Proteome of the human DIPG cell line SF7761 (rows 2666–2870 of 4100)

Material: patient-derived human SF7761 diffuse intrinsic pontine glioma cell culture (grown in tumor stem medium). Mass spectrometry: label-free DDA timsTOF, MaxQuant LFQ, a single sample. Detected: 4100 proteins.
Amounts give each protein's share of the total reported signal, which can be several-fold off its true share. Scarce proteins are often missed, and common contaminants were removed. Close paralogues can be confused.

- ITPKB (Inositol-trisphosphate 3-kinase B) | 49 ppm
- LRBA (Lipopolysaccharide-responsive and beige-like anchor protein) | 49 ppm
- NFU1 (NFU1 iron-sulfur cluster scaffold homolog, mitochondrial) | 49 ppm
- PHF5A (PHD finger-like domain-containing protein 5A) | 49 ppm
- AIP (AH receptor-interacting protein) | 49 ppm
- CNPY4 (Protein canopy homolog 4) | 49 ppm
- CSTF1 (Cleavage stimulation factor subunit 1) | 49 ppm
- PPWD1 (Peptidylprolyl isomerase domain and WD repeat-containing protein 1) | 48 ppm
- NDUFB7 (NADH dehydrogenase [ubiquinone] 1 beta subcomplex subunit 7) | 48 ppm
- MRPS2 (Small ribosomal subunit protein uS2m) | 48 ppm
- TAMM41 (Phosphatidate cytidylyltransferase, mitochondrial) | 48 ppm
- LRRC57 (Leucine-rich repeat-containing protein 57) | 48 ppm
- UBQLN1 (Ubiquilin-1) | 48 ppm
- EIF4G3 (Eukaryotic translation initiation factor 4 gamma 3) | 48 ppm
- YTHDF1 (YTH domain-containing family protein 1) | 48 ppm
- RPS6KA3 (Ribosomal protein S6 kinase alpha-3) | 48 ppm
- DST (Dystonin) | 48 ppm
- NME4 (Nucleoside diphosphate kinase, mitochondrial) | 48 ppm
- CLUH (Clustered mitochondria protein homolog) | 48 ppm
- RP2 (Protein XRP2) | 48 ppm
- GLS (Glutaminase kidney isoform, mitochondrial) | 48 ppm
- ARPIN (Arpin) | 48 ppm
- FOXRED1 (FAD-dependent oxidoreductase domain-containing protein 1) | 48 ppm
- ZNF316 (Zinc finger protein 316) | 48 ppm
- TOR1B (Torsin-1B) | 48 ppm
- ZNF148 (Zinc finger protein 148) | 48 ppm
- TUBGCP3 (Gamma-tubulin complex component 3) | 48 ppm
- RPL13A (Large ribosomal subunit protein uL13) | 48 ppm
- PPP1R2/PPP1R2B (Protein phosphatase inhibitor 2) | 48 ppm
- TMOD3 (Tropomodulin-3) | 48 ppm
- CHD8 (Chromodomain-helicase-DNA-binding protein 8) | 47 ppm
- SLC12A4 (Solute carrier family 12 member 4) | 47 ppm
- RAD23A (UV excision repair protein RAD23 homolog A) | 47 ppm
- DTNA (Dystrobrevin alpha) | 47 ppm
- MRPL16 (Large ribosomal subunit protein uL16m) | 47 ppm
- PTPRS (Receptor-type tyrosine-protein phosphatase S) | 47 ppm
- ZW10 (Centromere/kinetochore protein zw10 homolog) | 47 ppm
- SMAP (Small acidic protein) | 47 ppm
- FGFBP3 (Fibroblast growth factor-binding protein 3) | 47 ppm
- NOVA1 (RNA-binding protein Nova-1) | 47 ppm
- CSNK2A2 (Casein kinase II subunit alpha') | 47 ppm
- SAMHD1 (Deoxynucleoside triphosphate triphosphohydrolase SAMHD1) | 47 ppm
- UBA5 (Ubiquitin-like modifier-activating enzyme 5) | 47 ppm
- DNAJC19 (Mitochondrial import inner membrane translocase subunit TIM14) | 47 ppm
- MCAM (Cell surface glycoprotein MUC18) | 47 ppm
- ELMOD2 (ELMO domain-containing protein 2) | 47 ppm
- PEX11B (Peroxisomal membrane protein 11B) | 47 ppm
- STAT5B (Signal transducer and activator of transcription 5B) | 47 ppm
- FKBP14 (Peptidyl-prolyl cis-trans isomerase FKBP14) | 47 ppm
- DHODH (Dihydroorotate dehydrogenase (quinone), mitochondrial) | 47 ppm
- LANCL2 (LanC-like protein 2) | 47 ppm
- NIPBL (Nipped-B-like protein) | 47 ppm
- LGALSL (Galectin-related protein) | 47 ppm
- NUDT14 (Uridine diphosphate glucose pyrophosphatase NUDT14) | 47 ppm
- NEK9 (Serine/threonine-protein kinase Nek9) | 47 ppm
- ERLEC1 (Endoplasmic reticulum lectin 1) | 47 ppm
- MLH1 (DNA mismatch repair protein Mlh1) | 47 ppm
- G6PC3 (Glucose-6-phosphatase 3) | 47 ppm
- CD44 (CD44 antigen) | 46 ppm
- APOD (Apolipoprotein D) | 46 ppm
- PURB (Transcriptional regulator protein Pur-beta) | 46 ppm
- AGO2 (Protein argonaute-2) | 46 ppm
- LRRFIP1 (Leucine-rich repeat flightless-interacting protein 1) | 46 ppm
- ZNRF2 (E3 ubiquitin-protein ligase ZNRF2) | 46 ppm
- VANGL2 (Vang-like protein 2) | 46 ppm
- NT5C (5'(3')-deoxyribonucleotidase, cytosolic type) | 46 ppm
- DHRS13 (Dehydrogenase/reductase SDR family member 13) | 46 ppm
- SNX8 (Sorting nexin-8) | 46 ppm
- HRAS (GTPase HRas) | 46 ppm
- PGP (Glycerol-3-phosphate phosphatase) | 46 ppm
- MVD (Diphosphomevalonate decarboxylase) | 46 ppm
- ODR4 (Protein odr-4 homolog) | 46 ppm
- GALC (Galactocerebrosidase) | 46 ppm
- PMP2 (Myelin P2 protein) | 46 ppm
- CLPB (Mitochondrial disaggregase) | 46 ppm
- MTA3 (Metastasis-associated protein MTA3) | 45 ppm
- RAB43 (Ras-related protein Rab-43) | 45 ppm
- MRPL27 (Large ribosomal subunit protein bL27m) | 45 ppm
- SMARCC1 (SWI/SNF complex subunit SMARCC1) | 45 ppm
- TTC9C (Tetratricopeptide repeat protein 9C) | 45 ppm
- ATPAF1 (ATP synthase mitochondrial F1 complex assembly factor 1) | 45 ppm
- SUOX (Sulfite oxidase, mitochondrial) | 45 ppm
- HEBP1 (Heme-binding protein 1) | 45 ppm
- ABR (Active breakpoint cluster region-related protein) | 45 ppm
- MRPS10 (Small ribosomal subunit protein uS10m) | 45 ppm
- PRR36 (Proline-rich protein 36) | 45 ppm
- LACTB2 (Endoribonuclease LACTB2) | 45 ppm
- PIP4K2B (Phosphatidylinositol 5-phosphate 4-kinase type-2 beta) | 45 ppm
- CLINT1 (Clathrin interactor 1) | 45 ppm
- GSPT2 (Eukaryotic peptide chain release factor GTP-binding subunit ERF3B) | 45 ppm
- ANAPC7 (Anaphase-promoting complex subunit 7) | 45 ppm
- EML1 (Echinoderm microtubule-associated protein-like 1) | 45 ppm
- PTK7 (Inactive tyrosine-protein kinase 7) | 45 ppm
- RHOT1 (Mitochondrial Rho GTPase 1) | 45 ppm
- ATXN2 (Ataxin-2) | 45 ppm
- MAPRE2 (Microtubule-associated protein RP/EB family member 2) | 45 ppm
- OSBPL1A (Oxysterol-binding protein-related protein 1) | 45 ppm
- PTPN9 (Tyrosine-protein phosphatase non-receptor type 9) | 45 ppm
- SON (Protein SON) | 45 ppm
- PRMT3 (Protein arginine N-methyltransferase 3) | 44 ppm
- CRABP2 (Cellular retinoic acid-binding protein 2) | 44 ppm
- PDHX (Pyruvate dehydrogenase protein X component, mitochondrial) | 44 ppm
- GNB4 (Guanine nucleotide-binding protein subunit beta-4) | 44 ppm
- PDE12 (2',5'-phosphodiesterase 12) | 44 ppm
- SRSF5 (Serine/arginine-rich splicing factor 5) | 44 ppm
- RMDN3 (Regulator of microtubule dynamics protein 3) | 44 ppm
- PSMG2 (Proteasome assembly chaperone 2) | 44 ppm
- CCDC25 (Coiled-coil domain-containing protein 25) | 44 ppm
- GET4 (Golgi to ER traffic protein 4 homolog) | 44 ppm
- ATP6V0D2 (V-type proton ATPase subunit d 2) | 44 ppm
- TMCC1 (Transmembrane and coiled-coil domains protein 1) | 44 ppm
- DAXX (Death domain-associated protein 6) | 44 ppm
- RFTN1 (Raftlin) | 44 ppm
- NDUFS6 (NADH dehydrogenase [ubiquinone] iron-sulfur protein 6, mitochondrial) | 44 ppm
- DHX16 (Pre-mRNA-splicing factor ATP-dependent RNA helicase DHX16) | 44 ppm
- AP3S1 (AP-3 complex subunit sigma-1) | 44 ppm
- MRI1 (Methylthioribose-1-phosphate isomerase) | 44 ppm
- LDLR (Low-density lipoprotein receptor) | 44 ppm
- CCDC134 (Coiled-coil domain-containing protein 134) | 44 ppm
- MRE11 (Double-strand break repair protein MRE11) | 44 ppm
- ATOX1 (Copper transport protein ATOX1) | 44 ppm
- SPAST (Spastin) | 44 ppm
- XRCC1 (DNA repair protein XRCC1) | 44 ppm
- CAND2 (Cullin-associated NEDD8-dissociated protein 2) | 44 ppm
- ATP13A1 (Endoplasmic reticulum transmembrane helix translocase) | 44 ppm
- SYT1 (Synaptotagmin-1) | 44 ppm
- HSPG2 (Basement membrane-specific heparan sulfate proteoglycan core protein) | 44 ppm
- FASTKD2 (FAST kinase domain-containing protein 2, mitochondrial) | 44 ppm
- RPAP1 (RNA polymerase II-associated protein 1) | 44 ppm
- CNPY3 (Protein canopy homolog 3) | 44 ppm
- PIP4K2A (Phosphatidylinositol 5-phosphate 4-kinase type-2 alpha) | 44 ppm
- COL4A2 (Collagen alpha-2(IV) chain) | 44 ppm
- RFX3 (Transcription factor RFX3) | 44 ppm
- TEX264 (Testis-expressed protein 264) | 44 ppm
- ZNF24 (Zinc finger protein 24) | 43 ppm
- OTUD6B (Deubiquitinase OTUD6B) | 43 ppm
- PCID2 (PCI domain-containing protein 2) | 43 ppm
- VIRMA (Protein virilizer homolog) | 43 ppm
- ARSA (Arylsulfatase A) | 43 ppm
- KIAA2013 (Uncharacterized protein KIAA2013) | 43 ppm
- POLR2E (DNA-directed RNA polymerases I, II, and III subunit RPABC1) | 43 ppm
- PPP2R5E (Serine/threonine-protein phosphatase 2A 56 kDa regulatory subunit epsilon isoform) | 43 ppm
- MTR (Methionine synthase) | 43 ppm
- ERGIC3 (Endoplasmic reticulum-Golgi intermediate compartment protein 3) | 43 ppm
- DNM1 (Dynamin-1) | 43 ppm
- ABHD14B (Putative protein-lysine deacylase ABHD14B) | 43 ppm
- GSTA4 (Glutathione S-transferase A4) | 43 ppm
- NOP58 (Nucleolar protein 58) | 43 ppm
- PBDC1 (Protein PBDC1) | 43 ppm
- PIK3C2A (Phosphatidylinositol 4-phosphate 3-kinase C2 domain-containing subunit alpha) | 43 ppm
- NAA25 (N-alpha-acetyltransferase 25, NatB auxiliary subunit) | 43 ppm
- FADS2 (Acyl-CoA 6-desaturase) | 43 ppm
- DGKA (Diacylglycerol kinase alpha) | 43 ppm
- FN3K (Fructosamine-3-kinase) | 43 ppm
- TRABD (TraB domain-containing protein) | 43 ppm
- GEMIN5 (Gem-associated protein 5) | 43 ppm
- CENPF (Centromere protein F) | 43 ppm
- PXDN (Peroxidasin homolog) | 43 ppm
- SLC9A6 (Sodium/hydrogen exchanger 6) | 43 ppm
- SYNE2 (Nesprin-2) | 43 ppm
- SETDB1 (Histone-lysine N-methyltransferase SETDB1) | 43 ppm
- MAPRE3 (Microtubule-associated protein RP/EB family member 3) | 43 ppm
- POLD2 (DNA polymerase delta subunit 2) | 43 ppm
- FAM114A2 (Protein FAM114A2) | 43 ppm
- VPS51 (Vacuolar protein sorting-associated protein 51 homolog) | 43 ppm
- MRPS18B (Small ribosomal subunit protein mS40) | 43 ppm
- USP13 (Ubiquitin carboxyl-terminal hydrolase 13) | 43 ppm
- DNAJB4 (DnaJ homolog subfamily B member 4) | 43 ppm
- PUS1 (Pseudouridylate synthase 1 homolog) | 43 ppm
- PDCD2L (Programmed cell death protein 2-like) | 43 ppm
- CHP1 (Calcineurin B homologous protein 1) | 43 ppm
- EPB41L5 (Band 4.1-like protein 5) | 42 ppm
- TRMT2A (tRNA (uracil-5-)-methyltransferase homolog A) | 42 ppm
- STX8 (Syntaxin-8) | 42 ppm
- NBAS (NBAS subunit of NRZ tethering complex) | 42 ppm
- ARHGEF40 (Rho guanine nucleotide exchange factor 40) | 42 ppm
- THEM6 (Protein THEM6) | 42 ppm
- LANCL1 (Glutathione S-transferase LANCL1) | 42 ppm
- DNAJC2 (DnaJ homolog subfamily C member 2) | 42 ppm
- MAN1A2 (Mannosyl-oligosaccharide 1,2-alpha-mannosidase IB) | 42 ppm
- NUP37 (Nucleoporin Nup37) | 42 ppm
- ABCB10 (ATP-binding cassette sub-family B member 10, mitochondrial) | 42 ppm
- CTBS (Di-N-acetylchitobiase) | 42 ppm
- BUD23 (18S rRNA (guanine-N(7))-methyltransferase) | 42 ppm
- MRPS15 (Small ribosomal subunit protein uS15m) | 42 ppm
- ADAM9 (Disintegrin and metalloproteinase domain-containing protein 9) | 42 ppm
- PRKCD (Protein kinase C delta type) | 42 ppm
- MAP2K4 (Dual specificity mitogen-activated protein kinase kinase 4) | 42 ppm
- ARAP1 (Arf-GAP with Rho-GAP domain, ANK repeat and PH domain-containing protein 1) | 42 ppm
- GK/GK3 (Glycerol kinase) | 42 ppm
- EHD4 (EH domain-containing protein 4) | 42 ppm
- ATP6V1D (V-type proton ATPase subunit D) | 42 ppm
- ANK2 (Ankyrin-2) | 42 ppm
- D2HGDH (D-2-hydroxyglutarate dehydrogenase, mitochondrial) | 42 ppm
- ORMDL1 (ORM1-like protein 1) | 42 ppm
- SYVN1 (E3 ubiquitin-protein ligase synoviolin) | 42 ppm
- TATDN3 (Deoxyribonuclease TATDN3) | 42 ppm
- CDC42BPB (Serine/threonine-protein kinase MRCK beta) | 42 ppm
- TRIM24 (Transcription intermediary factor 1-alpha) | 42 ppm
- H3C15 (Histone H3.2) | 42 ppm
- SCFD2 (Sec1 family domain-containing protein 2) | 42 ppm
- CA12 (Carbonic anhydrase 12) | 42 ppm
- XPO4 (Exportin-4) | 42 ppm
- NEO1 (Neogenin) | 42 ppm
- RDH10 (Retinol dehydrogenase 10) | 41 ppm